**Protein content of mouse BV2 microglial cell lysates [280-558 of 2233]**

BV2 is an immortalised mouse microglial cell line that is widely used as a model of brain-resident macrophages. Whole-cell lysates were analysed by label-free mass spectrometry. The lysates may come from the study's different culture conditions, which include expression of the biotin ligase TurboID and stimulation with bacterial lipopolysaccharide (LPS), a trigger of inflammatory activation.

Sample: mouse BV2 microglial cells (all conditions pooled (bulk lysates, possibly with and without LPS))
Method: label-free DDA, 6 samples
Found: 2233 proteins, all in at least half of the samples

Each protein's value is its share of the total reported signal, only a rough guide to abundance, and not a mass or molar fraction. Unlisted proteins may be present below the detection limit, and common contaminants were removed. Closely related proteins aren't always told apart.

Symbol	Protein name	Abundance (%)
Cndp2	Cytosolic non-specific dipeptidase	0.074
Rpl15	Large ribosomal subunit protein eL15	0.074
Rps24	Small ribosomal subunit protein eS24	0.073
Rpl19	Large ribosomal subunit protein eL19	0.073
Ptbp1	Polypyrimidine tract-binding protein 1	0.073
Eif4e	Eukaryotic translation initiation factor 4E	0.072
Mtrex	Exosome RNA helicase MTR4	0.072
Anxa1	Annexin A1	0.071
Anxa5	Annexin A5	0.071
C1qbp	Complement component 1 Q subcomponent-binding protein, mitochondrial	0.07
Cct7	T-complex protein 1 subunit eta	0.07
Rab1a	small monomeric GTPase	0.07
Hnrnpa0	Heterogeneous nuclear ribonucleoprotein A0	0.07
Eif4b	Eukaryotic translation initiation factor 4B	0.07
Akr1b1	Aldo-keto reductase family 1 member B1	0.07
Ndrg1	Protein NDRG1	0.07
Arpc4	Actin-related protein 2/3 complex subunit 4	0.069
Alyref/Alyref2	THO complex subunit 4	0.069
Ddx39a	ATP-dependent RNA helicase DDX39A	0.069
Srp54	Signal recognition particle subunit SRP54	0.069
Khsrp	Far upstream element-binding protein 2	0.069
Arpc2	Actin-related protein 2/3 complex subunit 2	0.069
Hk3	Hexokinase-3	0.069
Got2	Aspartate aminotransferase, mitochondrial	0.069
Rpl22	Large ribosomal subunit protein eL22	0.068
Btf3	Transcription factor BTF3	0.067
Ube2l3	Ubiquitin-conjugating enzyme E2 L3	0.067
Uap1l1	UDP-N-acetylhexosamine pyrophosphorylase-like protein 1	0.067
Snd1	Staphylococcal nuclease domain-containing protein 1	0.067
Lgmn	Legumain	0.067
Tbca	Tubulin-specific chaperone A	0.066
Cdc42	Cell division control protein 42 homolog	0.066
Gstm2	Glutathione S-transferase Mu 2	0.066
S100a6	Protein S100-A6	0.066
Ptms	Ptms protein	0.066
Nap1l1	Nucleosome assembly protein 1-like 1	0.066
Hmgb2	High mobility group protein B2	0.066
Snrpd2	Small nuclear ribonucleoprotein Sm D2	0.066
Vat1	Synaptic vesicle membrane protein VAT-1 homolog	0.066
Hmox1	Heme oxygenase 1	0.065
Aco2	Aconitate hydratase, mitochondrial	0.065
Nars1	Asparagine--tRNA ligase, cytoplasmic	0.065
Hnrnpc	Heterogeneous nuclear ribonucleoproteins C1/C2	0.065
Eif1ax	Eukaryotic translation initiation factor 1A, X-chromosomal	0.065
Cacybp	Calcyclin-binding protein	0.065
Vdac2	Non-selective voltage-gated ion channel VDAC2	0.065
Eif2s2	Eukaryotic translation initiation factor 2 subunit 2	0.064
Rap1a	Ras-related protein Rap-1A	0.064
Anxa3	Annexin A3	0.064
Acod1	Cis-aconitate decarboxylase	0.064
Srsf1	Serine/arginine-rich splicing factor 1	0.064
Tcp1	T-complex protein 1 subunit alpha	0.063
Katnal2	Katanin p60 ATPase-containing subunit A-like 2	0.063
Atp6v1c1	V-type proton ATPase subunit C 1	0.062
Rpl37a	Large ribosomal subunit protein eL43	0.062
Sfpq	Splicing factor, proline- and glutamine-rich	0.062
Pcbp2	Poly(rC)-binding protein 2	0.061
Srsf3	Serine/arginine-rich splicing factor 3	0.061
Erp29	Endoplasmic reticulum resident protein 29	0.061
Arpc5	Actin-related protein 2/3 complex subunit 5	0.061
Eif3g	Eukaryotic translation initiation factor 3 subunit G	0.06
Kars1	Lysine--tRNA ligase	0.06
Gnb2	Guanine nucleotide-binding protein G(I)/G(S)/G(T) subunit beta-2	0.059
Hnrnpm	Heterogeneous nuclear ribonucleoprotein M	0.059
Sumo2	Small ubiquitin-related modifier 2	0.059
Psme2	Proteasome activator complex subunit 2	0.059
Ube2v1/Ube2v2	Ubiquitin-conjugating enzyme E2 variant 1	0.059
Ube2n	Ubiquitin-conjugating enzyme E2 N	0.059
Srsf2	Serine/arginine-rich splicing factor 2	0.058
Ssb	Lupus La protein homolog	0.058
Rpl38	Large ribosomal subunit protein eL38	0.058
Acp1	Low molecular weight phosphotyrosine protein phosphatase	0.058
Nudc	Nuclear migration protein nudC	0.058
Vars1	Valine--tRNA ligase	0.057
Uba1	Ubiquitin-like modifier-activating enzyme 1	0.057
Ptpn6	Tyrosine-protein phosphatase non-receptor type 6	0.057
Dld	Dihydrolipoyl dehydrogenase, mitochondrial	0.057
Cat	Catalase	0.056
Nutf2	Nuclear transport factor 2	0.056
S100a1	Protein S100-A1	0.056
Serpinb6	Serpin B6	0.055
Hmga1	High mobility group protein HMG-I/HMG-Y	0.055
Dpysl2	Dihydropyrimidinase-related protein 2	0.055
Aldoc	Fructose-bisphosphate aldolase C	0.055
Uchl1	Ubiquitin carboxyl-terminal hydrolase isozyme L1	0.054
Oxct1	Succinyl-CoA:3-ketoacid coenzyme A transferase 1, mitochondrial	0.054
Eif6	Eukaryotic translation initiation factor 6	0.054
Tsn	Translin	0.053
Atp5f1d	ATP synthase F(1) complex subunit delta, mitochondrial	0.053
Sub1	Activated RNA polymerase II transcriptional coactivator p15	0.053
Rpl24	Large ribosomal subunit protein eL24	0.053
S100a10	Protein S100-A10	0.053
Slc25a3	Solute carrier family 25 member 3	0.053
H2az2/H2az1	Histone H2A.V	0.053
Rbm3	RNA-binding protein 3	0.052
Vps35	Vacuolar protein sorting-associated protein 35	0.052
Clic4	Chloride intracellular channel protein 4	0.052
Rars1	Arginine--tRNA ligase, cytoplasmic	0.052
Arl8b	ADP-ribosylation factor-like protein 8B	0.052
Atp6v0d1	V-type proton ATPase subunit d 1	0.052
Cs	Citrate synthase, mitochondrial	0.052
Gars1	Glycine--tRNA ligase	0.052
Eprs1	Bifunctional glutamate/proline--tRNA ligase	0.051
Rpn1	Dolichyl-diphosphooligosaccharide--protein glycosyltransferase subunit 1	0.051
Idh2	Isocitrate dehydrogenase [NADP], mitochondrial	0.051
Clta	Clathrin light chain A	0.051
Eif4h	Eukaryotic translation initiation factor 4H	0.051
Hprt1	Hypoxanthine-guanine phosphoribosyltransferase	0.051
Ero1a	ERO1-like protein alpha	0.051
Ddx3x/D1Pas1	ATP-dependent RNA helicase DDX3X	0.051
Pdia4	Protein disulfide-isomerase A4	0.05
Wdr1	WD repeat-containing protein 1	0.05
Renbp	N-acylglucosamine 2-epimerase	0.05
Psmb6	Proteasome subunit beta type-6	0.05
Psmb1	Proteasome subunit beta type-1	0.05
Stmn1	Stathmin	0.05
Cdc37	Hsp90 co-chaperone Cdc37	0.049
Rbbp7	Histone-binding protein RBBP7	0.049
G3bp1	Ras GTPase-activating protein-binding protein 1	0.049
Rpn2	Dolichyl-diphosphooligosaccharide--protein glycosyltransferase subunit 2	0.049
Rhoc	Rho-related GTP-binding protein RhoC	0.049
Lasp1	LIM and SH3 domain protein 1	0.049
Hnrnpr	Heterogeneous nuclear ribonucleoprotein Q	0.048
Rrbp1	Ribosome-binding protein 1	0.048
Bola2	BolA-like protein 2	0.048
Ywhah	14-3-3 protein eta	0.048
Myh14	Myosin-14	0.047
Sirpa	Tyrosine-protein phosphatase non-receptor type substrate 1	0.047
Ppp2r1a	Serine/threonine-protein phosphatase 2A 65 kDa regulatory subunit A alpha isoform	0.047
Selenbp1/Selenbp2	Methanethiol oxidase	0.047
Rab1b	Ras-related protein Rab-1B	0.047
Eif3b	Eukaryotic translation initiation factor 3 subunit B	0.047
Psma4	Proteasome subunit alpha type-4	0.046
Syncrip	Heterogeneous nuclear ribonucleoprotein Q	0.046
Fkbp4	Peptidyl-prolyl cis-trans isomerase FKBP4	0.046
Actr2	Actin-related protein 2	0.046
Srm	Spermidine synthase	0.046
Gpnmb	Transmembrane glycoprotein NMB	0.046
Psmb2	Proteasome subunit beta type-2	0.046
Pgm1	Phosphoglucomutase-1	0.046
Ugp2	UTP--glucose-1-phosphate uridylyltransferase	0.046
Impdh2	Inosine-5'-monophosphate dehydrogenase 2	0.045
Nsfl1c	NSFL1 cofactor p47	0.045
Dynll1	Dynein light chain 1, cytoplasmic	0.045
H2ac11/H2ac12/H2aj/…	Histone H2A type 1-G	0.045
Ppa1	Inorganic pyrophosphatase	0.045
Myh9	Myosin-9	0.045
Rab11b/Rab11a	Ras-related protein Rab-11B	0.045
Colgalt1	Procollagen galactosyltransferase 1	0.045
U2af2	Splicing factor U2AF 65 kDa subunit	0.045
Mri1	Methylthioribose-1-phosphate isomerase	0.045
Shmt2	Serine hydroxymethyltransferase, mitochondrial	0.045
Atp5me	ATP synthase F(0) complex subunit e, mitochondrial	0.045
Arpc3	Actin-related protein 2/3 complex subunit 3	0.044
Hint1	Adenosine 5'-monophosphoramidase HINT1	0.044
Snrpd1	Small nuclear ribonucleoprotein Sm D1	0.044
Hnrnpl	Heterogeneous nuclear ribonucleoprotein L	0.044
Atp2a2	Sarcoplasmic/endoplasmic reticulum calcium ATPase 2	0.044
Cox5b	Cytochrome c oxidase subunit 5B, mitochondrial	0.044
Phldb1	Pleckstrin homology-like domain family B member 1	0.044
Chmp4b	Charged multivesicular body protein 4b	0.043
Dync1h1	Cytoplasmic dynein 1 heavy chain 1	0.043
Rab7a	Ras-related protein Rab-7a	0.043
Anxa6	Annexin A6	0.043
Gnai2	Guanine nucleotide-binding protein G(i) subunit alpha-2	0.043
Ppid	Peptidyl-prolyl cis-trans isomerase D	0.043
Psmd2	26S proteasome non-ATPase regulatory subunit 2	0.043
Idh3a	Isocitrate dehydrogenase [NAD] subunit alpha, mitochondrial	0.043
Srsf7	Serine/arginine-rich splicing factor 7	0.043
Pnp	Purine nucleoside phosphorylase	0.043
Tardbp	TAR DNA-binding protein 43	0.042
Snx2	Sorting nexin-2	0.042
Actn4	Alpha-actinin-4	0.042
Bzw1	eIF5-mimic protein 2	0.042
Otub1	Ubiquitin thioesterase OTUB1	0.041
B2m	Beta-2-microglobulin	0.041
Ewsr1	RNA-binding protein EWS	0.041
Atp5pd	ATP synthase peripheral stalk subunit d, mitochondrial	0.041
Snrpd3	Small nuclear ribonucleoprotein Sm D3	0.041
Ppp2r5c	Serine/threonine-protein phosphatase 2A 56 kDa regulatory subunit gamma isoform	0.04
M6pr	Cation-dependent mannose-6-phosphate receptor	0.04
Ostf1	Osteoclast-stimulating factor 1	0.04
Psmc2	26S proteasome regulatory subunit 7	0.04
Nudt5	ADP-sugar pyrophosphatase	0.04
Dstn	Destrin	0.04
Glrx3	Glutaredoxin-3	0.04
Ybx3	Y-box-binding protein 3	0.04
Cd68	Macrosialin	0.04
Rcc2	Protein RCC2	0.04
Psma2	Proteasome subunit alpha type-2	0.04
Pfkl	ATP-dependent 6-phosphofructokinase, liver type	0.04
Kpnb1	Importin subunit beta-1	0.04
Aimp1	Aminoacyl tRNA synthase complex-interacting multifunctional protein 1	0.04
Fermt3	Fermitin family homolog 3	0.039
Pdap1	28 kDa heat- and acid-stable phosphoprotein	0.039
Sod2	Superoxide dismutase [Mn], mitochondrial	0.039
Rpl34	Large ribosomal subunit protein eL34	0.039
Hyou1	Hypoxia up-regulated protein 1	0.039
Tars1	Threonine--tRNA ligase 1, cytoplasmic	0.039
Xpnpep1	Xaa-Pro aminopeptidase 1	0.039
Prpf19	Pre-mRNA-processing factor 19	0.039
Psmd1	26S proteasome non-ATPase regulatory subunit 1	0.038
Txnl1	Thioredoxin-like protein 1	0.038
Ppp1ca	Serine/threonine-protein phosphatase PP1-alpha catalytic subunit	0.038
Cyb5r3	NADH-cytochrome b5 reductase 3	0.038
Tfrc	Transferrin receptor protein 1	0.038
Adi1	Acireductone dioxygenase	0.038
Ruvbl1	RuvB-like 1	0.038
Rab14	Ras-related protein Rab-14	0.038
Phb1	Prohibitin 1	0.037
Hnrnph1	Heterogeneous nuclear ribonucleoprotein H	0.037
Atxn10	Ataxin-10	0.037
Aimp2	Aminoacyl tRNA synthase complex-interacting multifunctional protein 2	0.037
Psma3	Proteasome subunit alpha type-3	0.037
Tln1	Talin-1	0.037
Psmc1	26S proteasome regulatory subunit 4	0.037
Phb2	Prohibitin-2	0.037
Lrrc59	Leucine-rich repeat-containing protein 59	0.037
Slc25a4	ADP/ATP translocase 1	0.037
Vapa	Vesicle-associated membrane protein-associated protein A	0.037
Fcer1g	High affinity immunoglobulin epsilon receptor subunit gamma	0.036
Tpd52l2	Tumor protein D52-like 2	0.036
Prdx3	Thioredoxin-dependent peroxide reductase, mitochondrial	0.036
Abracl	Costars family protein ABRACL	0.036
Soat1	Sterol O-acyltransferase 1	0.036
Khdrbs1	KH domain-containing, RNA-binding, signal transduction-associated protein 1	0.036
Rab10	Ras-related protein Rab-10	0.036
Sod1	Superoxide dismutase [Cu-Zn]	0.036
Rnf213	E3 ubiquitin-protein ligase RNF213	0.036
Ssr1	Translocon-associated protein subunit alpha	0.036
Rdx	Radixin	0.036
Atp5pf	ATP synthase peripheral stalk subunit F6, mitochondrial	0.036
Slc16a1	Monocarboxylate transporter 1	0.036
Acy1	Aminoacylase-1	0.035
Vapb	Vesicle-associated membrane protein-associated protein B	0.035
Bsg	Basigin	0.035
Psmb4	Proteasome subunit beta type-4	0.035
Eif3i	Eukaryotic translation initiation factor 3 subunit I	0.035
Aars1	Alanine--tRNA ligase, cytoplasmic	0.035
Lamp1	Lysosome-associated membrane glycoprotein 1	0.035
Cyb5a	Cytochrome b5	0.035
Mtdh	Protein LYRIC	0.035
Mtap	S-methyl-5'-thioadenosine phosphorylase	0.035
Atp6v1h	V-type proton ATPase subunit H	0.035
Lars1	Leucine--tRNA ligase, cytoplasmic	0.035
Sh3bgrl	Adapter Sh3bgrl	0.035
Ddost	Dolichyl-diphosphooligosaccharide--protein glycosyltransferase 48 kDa subunit	0.035
Psmb7	Proteasome subunit beta type-7	0.035
Wars1	Tryptophan--tRNA ligase, cytoplasmic	0.035
Mrc1	Macrophage mannose receptor 1	0.034
Gnpda1	Glucosamine-6-phosphate deaminase 1	0.034
Eif1/Eif1b	Eukaryotic translation initiation factor 1	0.034
Tomm34	Mitochondrial import receptor subunit TOM34	0.034
F13a1	Coagulation factor XIII A chain	0.034
Cox4i1	Cytochrome c oxidase subunit 4 isoform 1, mitochondrial	0.034
Abce1	ATP-binding cassette sub-family E member 1	0.034
Ahsa1	Activator of 90 kDa heat shock protein ATPase homolog 1	0.034
Gart	Trifunctional purine biosynthetic protein adenosine-3	0.034
Mthfd1	C-1-tetrahydrofolate synthase, cytoplasmic	0.034
Psmd6	26S proteasome non-ATPase regulatory subunit 6	0.034
Rtcb	RNA-splicing ligase RtcB homolog	0.034
Snrnp70	U1 small nuclear ribonucleoprotein 70 kDa	0.033
Coro1b	Coronin-1B	0.033
Farsa	Phenylalanine--tRNA ligase alpha subunit	0.033
Psmb3	Proteasome subunit beta type-3	0.033
Pgls	6-phosphogluconolactonase	0.033
Fasn	Fatty acid synthase	0.033
Nsun2	RNA cytosine C(5)-methyltransferase NSUN2	0.033
Tcirg1	V-type proton ATPase subunit a	0.033
Snx5	Sorting nexin-5	0.033
H2-D1	H-2 class I histocompatibility antigen, D-B alpha chain	0.033
Flna	Filamin-A	0.033
Sf3b2	Splicing factor 3B subunit 2	0.033
Ddb1	DNA damage-binding protein 1	0.033
U2af1	Splicing factor U2AF 35 kDa subunit	0.033
Prep	Prolyl endopeptidase	0.033
Snrpf	Small nuclear ribonucleoprotein F	0.033
Psmd4	26S proteasome non-ATPase regulatory subunit 4	0.032
Efhd2	EF-hand domain-containing protein D2	0.032